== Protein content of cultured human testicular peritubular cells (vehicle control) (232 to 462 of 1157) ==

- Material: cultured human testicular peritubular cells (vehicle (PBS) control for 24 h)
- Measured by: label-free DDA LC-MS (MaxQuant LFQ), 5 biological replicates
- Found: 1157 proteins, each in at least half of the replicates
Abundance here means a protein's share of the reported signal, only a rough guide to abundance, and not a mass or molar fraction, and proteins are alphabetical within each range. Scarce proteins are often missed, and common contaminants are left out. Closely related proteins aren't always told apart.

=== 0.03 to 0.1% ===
symbol,description
AARS1,"Alanine--tRNA ligase, cytoplasmic"
ADH5,Alcohol dehydrogenase class-3
AKR1B1,Aldo-keto reductase family 1 member B1
AKR1C1,Aldo-keto reductase family 1 member C1
ALDH9A1,4-trimethylaminobutyraldehyde dehydrogenase
ANXA4,Annexin A4
ARCN1,Coatomer subunit delta
ATP2A2,Sarcoplasmic/endoplasmic reticulum calcium ATPase 2
ATP5PD,"ATP synthase peripheral stalk subunit d, mitochondrial"
B2M,Beta-2-microglobulin
CANX,Calnexin
CAV1,Caveolin-1
CAVIN2,Caveolae-associated protein 2
CCT3,T-complex protein 1 subunit gamma
CCT4,T-complex protein 1 subunit delta
CCT6A,T-complex protein 1 subunit zeta
CCT7,T-complex protein 1 subunit eta
CD9,CD9 antigen
CDC42,Cell division control protein 42 homolog
CLTA,Clathrin light chain A
CNPY2,Protein canopy homolog 2
COL1A2,Collagen alpha-2(I) chain
COL6A1,Collagen alpha-1(VI) chain
COTL1,Coactosin-like protein
COX5B,"Cytochrome c oxidase subunit 5B, mitochondrial"
CTSA,Lysosomal protective protein
CTSK,Cathepsin K
CTSL,Procathepsin L
DBI,Acyl-CoA-binding protein
DDX17,Probable ATP-dependent RNA helicase DDX17
DNASE2,Deoxyribonuclease-2-alpha
DSTN,Destrin
DYNC1H1,Cytoplasmic dynein 1 heavy chain 1
DYNC1I2,Cytoplasmic dynein 1 intermediate chain 2
ECHS1,"Enoyl-CoA hydratase, mitochondrial"
EIF4A1,Eukaryotic initiation factor 4A-I
EIF5A/EIF5AL1,Eukaryotic translation initiation factor 5A-1
EPB41L2,Band 4.1-like protein 2
EPRS1,Bifunctional glutamate/proline--tRNA ligase
ERH,Enhancer of rudimentary homolog
ERLIN2,Erlin-2
ERP44,Endoplasmic reticulum resident protein 44
ESD,S-formylglutathione hydrolase
EZR,Ezrin
FAM136A,Protein FAM136A
FASN,Fatty acid synthase
FHL1,Four and a half LIM domains protein 1
FHL2,Four and a half LIM domains protein 2
FKBP1A,Peptidyl-prolyl cis-trans isomerase FKBP1A
FKBP9,Peptidyl-prolyl cis-trans isomerase FKBP9
FN1,Fibronectin
GBE1,"1,4-alpha-glucan-branching enzyme"
GLG1,Golgi apparatus protein 1
GLUD1,"Glutamate dehydrogenase 1, mitochondrial"
GNAI2,Guanine nucleotide-binding protein G(i) subunit alpha-2
GSTO1,Glutathione S-transferase omega-1
H1-2,Histone H1.2
HADHA,"Trifunctional enzyme subunit alpha, mitochondrial"
HDLBP,Vigilin
HK1,Hexokinase-1
HNRNPD,Heterogeneous nuclear ribonucleoprotein D0
HNRNPDL,Heterogeneous nuclear ribonucleoprotein D-like
HSPA4,Heat shock 70 kDa protein 4
HYOU1,Hypoxia up-regulated protein 1
ILF3,Interleukin enhancer-binding factor 3
IMMT,MICOS complex subunit MIC60
ITGA2,Integrin alpha-2
KHSRP,Far upstream element-binding protein 2
KIF5B,Kinesin-1 heavy chain
LIMA1,LIM domain and actin-binding protein 1
LMNB2,Lamin-B2
LMO7,LIM domain only protein 7
LRP1,Prolow-density lipoprotein receptor-related protein 1
LRRC59,Leucine-rich repeat-containing protein 59
MARCKS,Myristoylated alanine-rich C-kinase substrate
NONO,Non-POU domain-containing octamer-binding protein
NPEPPS,Puromycin-sensitive aminopeptidase
NT5E,5'-nucleotidase
NUCB1,Nucleobindin-1
NUCKS1,Nuclear ubiquitous casein and cyclin-dependent kinase substrate 1
NUTF2,Nuclear transport factor 2
PABPC1/PABPC3,Polyadenylate-binding protein 1
PDCD6IP,Programmed cell death 6-interacting protein
PDLIM5,PDZ and LIM domain protein 5
PGD,"6-phosphogluconate dehydrogenase, decarboxylating"
PGM1,Phosphoglucomutase-1
PHB1,Prohibitin 1
PHB2,Prohibitin-2
PSAT1,Phosphoserine aminotransferase
PSMA1,Proteasome subunit alpha type-1
PSMA5,Proteasome subunit alpha type-5
PSMD1,26S proteasome non-ATPase regulatory subunit 1
PTBP1,Polypyrimidine tract-binding protein 1
RAB11A/RAB11B,Ras-related protein Rab-11A
RAB1A,Ras-related protein Rab-1A
RAB7A,Ras-related protein Rab-7a
RACK1,Small ribosomal subunit protein RACK1
RAD23B,UV excision repair protein RAD23 homolog B
RBMX/RBMXL1,"RNA-binding motif protein, X chromosome"
RCN3,Reticulocalbin-3
REXO2,"Oligoribonuclease, mitochondrial"
RHOA,Transforming protein RhoA
RPL10A,Large ribosomal subunit protein uL1
RPL12,Large ribosomal subunit protein uL11
RPL14,Large ribosomal subunit protein eL14
RPL17,Large ribosomal subunit protein uL22
RPL19,Large ribosomal subunit protein eL19
RPL22,Large ribosomal subunit protein eL22
RPL23,Large ribosomal subunit protein uL14
RPL26,Large ribosomal subunit protein uL24
RPL28,Large ribosomal subunit protein eL28
RPL30,Large ribosomal subunit protein eL30
RPL32,Large ribosomal subunit protein eL32
RPL7,Large ribosomal subunit protein uL30
RPL8,Large ribosomal subunit protein uL2
RPLP0P6/RPLP0,Putative ribosomal protein uL10-like
RPS18,Small ribosomal subunit protein uS13
RPS19,Small ribosomal subunit protein eS19
RPS20,Small ribosomal subunit protein uS10
RPS21,Small ribosomal subunit protein eS21
RPS4X,"Small ribosomal subunit protein eS4, X isoform"
RPS7,Small ribosomal subunit protein eS7
S100A13,Protein S100-A13
SEC31A,Protein transport protein Sec31A
SERPINE2,Glia-derived nexin
SET/SETSIP,Protein SET
SNX3,Sorting nexin-3
SOD2,"Superoxide dismutase [Mn], mitochondrial"
ST13/ST13P4/ST13P5,Hsc70-interacting protein
STIP1,Stress-induced-phosphoprotein 1
STMN1,Stathmin
SYNCRIP,Heterogeneous nuclear ribonucleoprotein Q
TBCA,Tubulin-specific chaperone A
TCP1,T-complex protein 1 subunit alpha
TMED10,Transmembrane emp24 domain-containing protein 10
TPD52L2,Tumor protein D54
TPM3,Tropomyosin alpha-3 chain
TUBB6,Tubulin beta-6 chain
TUFM,"Elongation factor Tu, mitochondrial"
UGGT1,UDP-glucose:glycoprotein glucosyltransferase 1
USO1,General vesicular transport factor p115
VDAC1,Non-selective voltage-gated ion channel VDAC1
VDAC2,Non-selective voltage-gated ion channel VDAC2
WARS1,"Tryptophan--tRNA ligase, cytoplasmic"
XRCC6,X-ray repair cross-complementing protein 6
YBX1,Y-box-binding protein 1

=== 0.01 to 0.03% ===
gene_name,description
ACADVL,"Very long-chain specific acyl-CoA dehydrogenase, mitochondrial"
ACAT1,"Acetyl-CoA acetyltransferase, mitochondrial"
ACTR2,Actin-related protein 2
ADD1,Alpha-adducin
ADIRF,Adipogenesis regulatory factor
AK1,Adenylate kinase isoenzyme 1
AKR1A1,Aldo-keto reductase family 1 member A1
ALDH1L2,Mitochondrial 10-formyltetrahydrofolate dehydrogenase
ALDOC,Fructose-bisphosphate aldolase C
AP2B1,AP-2 complex subunit beta
ARHGAP1,Rho GTPase-activating protein 1
ATP6V1B2,"V-type proton ATPase subunit B, brain isoform"
CAMK2D,Calcium/calmodulin-dependent protein kinase type II subunit delta
CAND1,Cullin-associated NEDD8-dissociated protein 1
CD44,CD44 antigen
CLTB,Clathrin light chain B
COL6A3,Collagen alpha-3(VI) chain
COMT,Catechol O-methyltransferase
COPA,Coatomer subunit alpha
COPG1,Coatomer subunit gamma-1
COX5A,"Cytochrome c oxidase subunit 5A, mitochondrial"
CTNNA1,Catenin alpha-1
DBNL,Drebrin-like protein
DLST,"Dihydrolipoyllysine-residue succinyltransferase component of 2-oxoglutarate dehydrogenase complex, mitochondrial"
EIF2S1,Eukaryotic translation initiation factor 2 subunit 1
EIF3I,Eukaryotic translation initiation factor 3 subunit I
FAP,Prolyl endopeptidase FAP
GNG12,Guanine nucleotide-binding protein G(I)/G(S)/G(O) subunit gamma-12
GPNMB,Transmembrane glycoprotein NMB
HADHB,"Trifunctional enzyme subunit beta, mitochondrial"
HEXB,Beta-hexosaminidase subunit beta
HINT1,Adenosine 5'-monophosphoramidase HINT1
HMGA1,High mobility group protein HMG-I/HMG-Y
HMGB1/HMGB1P1,High mobility group protein B1
HNRNPA3,Heterogeneous nuclear ribonucleoprotein A3
HNRNPH1,Heterogeneous nuclear ribonucleoprotein H
HNRNPUL2,Heterogeneous nuclear ribonucleoprotein U-like protein 2
HSPA6/HSPA7,Heat shock 70 kDa protein 6
IGFBP7,Insulin-like growth factor-binding protein 7
LMAN1,Protein ERGIC-53
MANF,Mesencephalic astrocyte-derived neurotrophic factor
MTPN,Myotrophin
MYL12A/MYL12B,Myosin regulatory light chain 12A
NIBAN2,Protein Niban 2
NNMT,Nicotinamide N-methyltransferase
NUCB2,Nucleobindin-2
PA2G4,Proliferation-associated protein 2G4
PDIA5,Protein disulfide-isomerase A5
PEA15,Astrocytic phosphoprotein PEA-15
PFN2,Profilin-2
PHPT1,14 kDa phosphohistidine phosphatase
PLBD2,Putative phospholipase B-like 2
PPP1R12A,Protein phosphatase 1 regulatory subunit 12A
PPP2R1A,Serine/threonine-protein phosphatase 2A 65 kDa regulatory subunit A alpha isoform
PRKAR1A,cAMP-dependent protein kinase type I-alpha regulatory subunit
PSMA6,Proteasome subunit alpha type-6
PSMC2,26S proteasome regulatory subunit 7
PSMC3,26S proteasome regulatory subunit 6A
PSMC5,26S proteasome regulatory subunit 8
RAB10,Ras-related protein Rab-10
RANBP1,Ran-specific GTPase-activating protein
RAP1B/RAP1BL,Ras-related protein Rap-1b
RPL15,Large ribosomal subunit protein eL15
RPL27,Large ribosomal subunit protein eL27
RPL27A,Large ribosomal subunit protein uL15
RPL35,Large ribosomal subunit protein uL29
RPL37A,Large ribosomal subunit protein eL43
RPS15,Small ribosomal subunit protein uS19
RPS16,Small ribosomal subunit protein uS9
RPS23,Small ribosomal subunit protein uS12
RPS25,Small ribosomal subunit protein eS25
RPS3,Small ribosomal subunit protein uS3
SCP2,Sterol carrier protein 2
SCRN1,Secernin-1
SEC22B,Vesicle-trafficking protein SEC22b
SHMT2,"Serine hydroxymethyltransferase, mitochondrial"
SLC25A3,Solute carrier family 25 member 3
SNRPD2,Small nuclear ribonucleoprotein Sm D2
SRSF1,Serine/arginine-rich splicing factor 1
SRSF2,Serine/arginine-rich splicing factor 2
SRSF3,Serine/arginine-rich splicing factor 3
SRSF6,Serine/arginine-rich splicing factor 6
SSBP1,"Single-stranded DNA-binding protein, mitochondrial"
SWAP70,Switch-associated protein 70
YARS1,"Tyrosine--tRNA ligase, cytoplasmic"